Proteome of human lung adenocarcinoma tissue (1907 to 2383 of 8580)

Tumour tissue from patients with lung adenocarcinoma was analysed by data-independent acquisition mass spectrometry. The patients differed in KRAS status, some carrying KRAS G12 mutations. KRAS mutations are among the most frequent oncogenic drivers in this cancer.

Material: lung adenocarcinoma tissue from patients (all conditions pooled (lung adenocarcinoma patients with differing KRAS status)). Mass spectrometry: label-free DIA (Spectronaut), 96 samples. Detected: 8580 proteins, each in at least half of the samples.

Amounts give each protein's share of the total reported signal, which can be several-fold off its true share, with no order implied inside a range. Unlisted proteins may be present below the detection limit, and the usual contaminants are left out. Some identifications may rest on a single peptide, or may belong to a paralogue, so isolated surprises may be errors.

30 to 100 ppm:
ABCB7
ABCE1
ABCF3
ACAT2
ACOT9
ACP5
ACSF3
ACTL6B
ACTN3
ADA2
ADAM10
ADD1
ADISSP
ADPRHL1
ADRM1
ADSL
AEBP1
AGK
AGO1
AIMP1
AIMP2
AKAP2
ALCAM
ALDH4A1
ALG2
ALOX15B
ANK1
ANKFY1
AP1S2
AP2S1
AP3B1
AP3D1
APOA4
APOL2
ARGLU1
ARHGAP18
ARHGEF7
ARL2
ARMC10
ARSA
ASMTL
ASS1
ATG7
ATP13A1
ATP2A1
ATP2B1
ATP2B4
ATP6AP1
ATP6V1H
ATXN2L
BAP18
BCL7C
BDH1
BLOC1S2
BLOC1S3
BNIP1
BTF3
BZW1
C11orf98
C1orf198
C8B
CA4
CAD
CARHSP1
CASP8
CAV2
CD93
CDC5L
CDH13
CHDH
CHMP2A
CHMP4C
CIDEC
CISD1
CKMT1A
CLCN7
CNIH4
CNPY4
COL12A1
COL15A1
COL8A1
COMMD2
COPG2
COX20
COX7A1
CPQ
CREB1
CRTAP
CSDE1
CSNK2A1
CSNK2A2
CSTF2
CTNNBL1
CTTN
CUL3
CUTC
CYBA
CYP51A1
DAB2
DCTN1
DCTN2
DDX46
DECR2
DGLUCY
DHX30
DIABLO
DNAJC11
DNAJC13
DNAJC8
DOK2
DRG2
DUT
ECPAS
EDC4
EEF1A2
EEF1DP3
EIF1AX
EIF2B5
EIF3L
ELMO1
EMC7
EPDR1
EPN1
EPS15L1
ERG28
ERLIN2
EXOC3
EXOC4
EXOSC2
EXOSC3
EXOSC4
FAH
FAM114A1
FAM177A1
FAM3C
FAT3
FBXL8
FCER1G
FCGR3A
FHL2
FIP1L1
FKBP10
FLAD1
FLOT2
FMNL1
FMO5
GADD45GIP1
GALE
GAPVD1
GBA1
GBF1
GBP2
GHDC
GLA
GLB1
GLYR1
GMFB
GMPPA
GNAQ
GNG10
GOLPH3
GPX7
GSK3B
GSTM1
GSTT1
GSTZ1
GTF2A2
GTPBP1
GUK1
HAAO
HCFC1
HCK
HLA-DMA
HLA-F
HLA-H
HMGCL
HMGN1
HMOX1
HSDL2
HSPH1
HUWE1
HYDIN
IDH3B
IGF2R
IGFALS
IGHM
IGHV3-20
IGLV1-44
IGLV7-46
IGLV8-61
IKBIP
IL18
IMPA1
IPO5
ISOC2
IST1
ITGA1
ITGA3
ITGAX
ITGB2
JCAD
JUP
KDSR
KIF13B
LACTB2
LCLAT1
LCP2
LGALS7
LGALS9
LIN7A
LLGL2
LMAN2L
LMCD1
LPCAT1
LPP
LRPPRC
LRRC40
LRRC57
LSM4
LSM8
LSS
LUC7L2
LYPLA2
M6PR
MAB21L4
MACF1
MAGOHB
MAPK13
MAPKAPK2
MAPRE3
MARCKSL1
ME1
ME2
MESD
MFAP5
MICAL1
MICOS10
MIEN1
MMP9
MRPL17
MRPL18
MRPL21
MRPL23
MRPL43
MRPL50
MRPS28
MRTO4
MSI2
MT-CO1
MTA3
MTARC2
MTX2
MX2
MYO1D
MYO1G
NAAA
NADK2
NAPRT
NARS2
NAXD
NCF1
NCF2
NCF4
NCK1
NCLN
NCOA5
NDUFA5
NDUFA6
NDUFA8
NDUFB9
NDUFS7
NECAP1
NEDD4L
NFYC
NHERF2
NHLRC2
NHP2
NIT2
NOD1
NPEPL1
NPLOC4
NRF1
NSDHL
NUBP1
NUBP2
NUDC
NUDCD3
NUDT21
NUDT3
NUDT5
NUP35
NUP54
OLFML1
OPLAH
OSBP
OXCT1
P2RX4
PAAF1
PAIP1
PAK1
PARVB
PCBD2
PCCB
PCMT1
PCSK1N
PCYT1B
PCYT2
PDAP1
PDCD10
PEX11B
PFAS
PIP4K2A
PITRM1
PLAA
PLCD1
PLEK
PLEKHO2
PLG
PLPBP
PMM1
PMVK
POLR2E
PPAT
PPID
PPIE
PPP1R12A
PPP2R5A
PPP5C
PPP6C
PRCP
PRKCA
PRKG1
PROCR
PRPF4
PRPF6
PRRC1
PSPH
PTER
PTMA
PTPN11
PTPRCAP
PTRHD1
PYHIN1
QPCTL
QSOX1
RAB11FIP1
RAB3GAP2
RAB4B
RBM39
RBM47
RBX1
RCC1
RDH11
RENBP
REXO2
RFC4
RHOT1
RIGI
RMDN1
RNF113A
RO60
RP2
RPA1
RPE
RRAS
RRM2B
RTN4
RUFY1
RUNX3
SAFB2
SCAMP2
SCRIB
SCRN1
SCYL1
SDCBP
SELENOH
SELENOT
SEPHS1
SERPINA4
SERPINB8
SERPIND1
SF3A1
SF3A3
SGTA
SH3BP1
SH3GLB1
SH3KBP1
SHMT1
SIAE
SIGMAR1
SLC22A18
SLC25A13
SLF1
SLK
SMAP1
SMARCA4
SMARCE1
SMC1A
SNAPIN
SNRPB2
SNRPC
SNW1
SNX27
SNX4
SON
SORT1
SPACA1
SPAG9
SPARC
SPN
SPNS1
SPRYD4
SRP68
SRPX
SRSF5
STAB1
STARD10
STAT5A
STEAP3
STING1
STK10
STK24
STRAP
STRN3
STX4
SUPT16H
SUPT5H
TACSTD2
TARDBP
TARS2
TGFB1I1
THEM6
THRAP3
TM9SF4
TMEM11
TMEM165
TMEM192
TMEM70
TOMM6
TOP2B
TPMT
TPP2
TRA2A
TRADD
TRAPPC1
TTC38
TTN
TUBAL3
TUBB1
TUBB6
TWF1
TYMS
UAP1
UBE2D1
UBE2L6
UQCRQ
UROD
USO1
VAMP8
VMA21
VPS11
VPS25
VPS35L
VPS45
VTA1
VWF
WBP11
WDFY1
WDR91
WIPF2
WNK1
XPO7
YKT6
ZFPL1
ZKSCAN8
ZNF207
ZNF706